**Rattus norvegicus Cars – Cysteinyl-tRNA synthetase**

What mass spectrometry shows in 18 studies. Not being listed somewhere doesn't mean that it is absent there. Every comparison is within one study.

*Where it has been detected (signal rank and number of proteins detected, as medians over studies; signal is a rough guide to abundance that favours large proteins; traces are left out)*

- neurointermediate lobe of pituitary  rank 520 of 7400 (2 studies, 450 to 580)
- heart primordium  rank 840 of 7200 (1 study)
- primitive heart tube  rank 1100 of 7100 (1 study)
- cerebrospinal fluid  rank 480 of 990 (1 study)
- spermatids  rank 1000 of 4200 (1 study)
- spermatocytes  rank 1100 of 4300 (1 study)
- Sertoli cells  rank 1400 of 4400 (1 study)
- left atrium  rank 1700 of 5600 (1 study)
- R28 cells  rank 1500 of 4200 (1 study)
- oligodendrocyte precursor cells  rank 1400 of 3400 (1 study)
- right atrium  rank 1800 of 5700 (1 study)
- cerebral cortex  rank 1600 of 3900 (1 study)
- left ventricle  rank 2000 of 5400 (1 study)
- liver  rank 1700 of 3900 (2 studies)
- right ventricle  rank 2200 of 5300 (1 study)
- PC12 cells  rank 1900 of 3600 (1 study)
- heart left ventricle  rank 1800 of 3300 (2 studies, 1500 to 2100)
- thymus  rank 2100 of 3800 (1 study)
- hippocampus  rank 2600 of 5000 (2 studies, 480 to 4700)

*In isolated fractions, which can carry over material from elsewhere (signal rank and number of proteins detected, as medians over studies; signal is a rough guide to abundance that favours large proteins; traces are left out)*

- L6 myoblasts, membranes  rank 1200 of 6200 (1 study)